# Gng10 – Guanine nucleotide-binding protein G(I)/G(S)/G(O) subunit gamma-10, Mus musculus [Q9CXP8]

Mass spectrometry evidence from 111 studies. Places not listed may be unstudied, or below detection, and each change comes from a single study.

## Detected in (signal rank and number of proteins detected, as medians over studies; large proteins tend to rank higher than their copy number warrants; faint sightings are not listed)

- liver-recruited macrophages | no. 440 of 4600 (1 study)
- Hepa 1-6 cells | no. 470 of 4500 (1 study)
- mast cells | no. 840 of 6600 (1 study)
- gonadal white adipocytes | no. 1300 of 7600 (1 study)
- aorta | no. 1200 of 4800 (1 study)
- cerebral cortex | no. 1400 of 6800 (5 studies, 1100 to 4300)
- splenic red pulp macrophages | no. 1400 of 6400 (1 study)
- microglia | no. 1500 of 6100 (4 studies, 800 to 2500)
- peritoneal macrophages | no. 1600 of 6800 (1 study)
- calvarial osteoblasts | no. 1400 of 4800 (1 study)
- astrocytes | no. 2100 of 6800 (2 studies, 1700 to 2400)
- femur | no. 2000 of 6200 (1 study)
- glomerulus | no. 2100 of 6300 (1 study)
- embryonic cerebral cortex | no. 2300 of 6200 (2 studies, 2000 to 2500)
- forearm bone | no. 2500 of 6400 (1 study)
- pelvis | no. 2400 of 6100 (1 study)
- hippocampus | no. 2200 of 4800 (15 studies, middle half 2100 to 2800)
- hypothalamus | no. 2800 of 7100 (2 studies, 1500 to 4100)
- right ventricle | no. 2300 of 4900 (1 study)
- MutuDC cells | no. 2700 of 6400 (1 study)
- intestine | no. 3000 of 7800 (2 studies, 2300 to 3800)
- dentate gyrus | no. 2400 of 4700 (1 study)
- lung | no. 3000 of 7400 (6 studies, 1100 to 3600)
- gonadal adipose tissue | no. 2800 of 6400 (1 study)
- pancreatic islets | no. 3000 of 7200 (2 studies, 2400 to 3500)
- heart | no. 2500 of 5100 (4 studies, 2200 to 3500)
- CD4+ T cells | no. 2700 of 5900 (2 studies, 2300 to 3100)
- GT1-7 cells | no. 2300 of 4200 (1 study)
- left ventricle | no. 2500 of 4800 (1 study)
- brain | no. 2900 of 6300 (20 studies, middle half 2100 to 4000)
- cytotoxic T cells | no. 3000 of 6600 (1 study)
- olfactory bulb | no. 2300 of 3600 (1 study)
- spleen | no. 3600 of 8300 (5 studies, 1700 to 3900)
- lung tumor | no. 2900 of 5500 (1 study)
- Hoxb8-derived macrophages | no. 2600 of 4300 (1 study)
- striatum | no. 3000 of 5700 (3 studies, 1600 to 3100)
- CLU177 cells | no. 2600 of 4100 (1 study)
- fibroblasts | no. 3300 of 6400 (2 studies, 2500 to 4100)
- mIMCD3 cells | no. 3100 of 5400 (1 study)
- liver | no. 3300 of 6100 (4 studies, 1600 to 5100)
- cerebellum | no. 3400 of 6000 (3 studies, 2500 to 3600)
- small intestine | no. 3100 of 5200 (1 study)
- large intestine | no. 3700 of 7300 (1 study)
- cortical neurons | no. 3400 of 6000 (1 study)
- stomach | no. 4000 of 7700 (2 studies, 3500 to 4400)
- calvaria | no. 3100 of 4600 (1 study)
- NIH-3T3 cells | no. 3800 of 6800 (1 study)
- ovary | no. 4200 of 7900 (1 study)
- epididymal white adipose tissue | no. 3700 of 6100 (2 studies, 3100 to 4200)
- proximal colon | no. 3600 of 5900 (1 study)
- right atrium | no. 3500 of 5500 (1 study)
- B16-F10 cells | no. 4100 of 7400 (1 study)
- neocortex | no. 3500 of 5100 (1 study)
- subcutaneous white adipose tissue | no. 4200 of 7100 (2 studies, 3000 to 5300)
- ileum | no. 3900 of 6100 (1 study)
- colon | no. 4600 of 8700 (2 studies, 3300 to 5900)
- left atrium | no. 3700 of 5500 (1 study)
- cardiac outflow tract | no. 4000 of 6200 (1 study)
- small cell lung cancer cells | no. 3900 of 5700 (1 study)
- distal colon | no. 4000 of 6000 (1 study)
- prefrontal cortex | no. 4100 of 6200 (1 study)
- embryonic fibroblasts | no. 4700 of 7700 (3 studies, 2500 to 5200)
- thalamus | no. 6100 of 8800 (1 study)

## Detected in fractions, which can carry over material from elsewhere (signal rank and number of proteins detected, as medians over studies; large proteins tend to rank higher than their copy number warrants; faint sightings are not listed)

- E0771 LM2 cells, plasma membrane | no. 360 of 3300 (1 study)
- hippocampus, synaptosomes | no. 970 of 5000 (1 study)

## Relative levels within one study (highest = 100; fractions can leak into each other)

- cerebral cortex 100, hippocampus 76, cerebellum 45
- lung 100, brain 68, gonadal adipose tissue 54, subcutaneous white adipose tissue 50, down to large intestine 35

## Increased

- brain of C57BL/6J mice | 4 weeks vs 1 week of age | 2.1x (n=9)
- mouse embryonic stem cell-derived gastruloids | 96 h vs 0 h | quantified only in 96 h (n=3)
- mouse embryonic stem cell-derived gastruloids | 120 h vs 0 h | quantified only in 120 h (n=3)
- kidney of mice with hepatocyte-specific Uox deletion and control mice | liver-specific Uox knockout vs control | 1.8x (n=6)
- phagosomes isolated from RAW264.7 mouse macrophages | IFN-γ activation vs resting | 2.1x (n=3)
- spleen of C57BL/6J mice | 4 weeks vs 1 week of age | 2.1x (n=10)

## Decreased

- splenic CD23+ B cells from mice, purified and stimulated in vitro | TLR9 ligand added vs none, in wild-type B cells stimulated with anti-IgM and anti-CD40 | 1.6x (n=4)
- splenic CD23+ B cells from mice, purified and stimulated in vitro | TLR9 ligand added vs none, in Rock1 knockout B cells stimulated with anti-IgM and anti-CD40 | 2x (n=4)
- mouse C3H10T1/2 cells | Acly shRNA knockdown vs control | 4.2x (n=3)
- cultured primary mouse mast cells | IL-4 and IL-33 vs untreated | 2x (n=4)
- cultured primary mouse mast cells | IgE, IL-4 and IL-33 vs untreated | 1.7x (n=4)
- CD11b-positive microglia isolated from cerebrum of mice | APP NL-G-F knock-in vs wild type, 12 months old | 2.3x (n=3)
- MutuDC dendritic cell line from mouse | CpG vs mock | 2x (n=3)
- primary hepatocytes isolated from liver of adult male C57BL/6NTac mice and 2D-cultured vs liver of adult male C57BL/6NTac mice | 24 h 2D culture of primary hepatocytes vs whole liver | quantified only in Liver (n=8)
- sorted male germ cells from mouse testis | round spermatids vs late diplotene spermatocytes | 2.3x (n=3)

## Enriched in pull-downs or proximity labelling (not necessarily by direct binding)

- immunoprecipitates from adult mouse brain lysates | anti-Gαo immunoprecipitate (GDP-treated lysate) vs control IgG immunoprecipitate | quantified only in Gαo GDP (n=3)

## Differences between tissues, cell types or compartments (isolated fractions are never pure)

- Mus musculus | villi vs crypts, both pair-fed | 1.7x lower (n=7)
- mouse neural stem cells | nucleus vs cytosol | 1.6x higher (n=4)

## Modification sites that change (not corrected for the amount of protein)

- S3 phosphorylation (Q9CXP8): ULK1/ULK2 double knockout mouse embryonic fibroblasts | HBSS starvation (1 h) vs fed DMEM, in ULK1-re-expressing cells | 1.6x higher (n=5)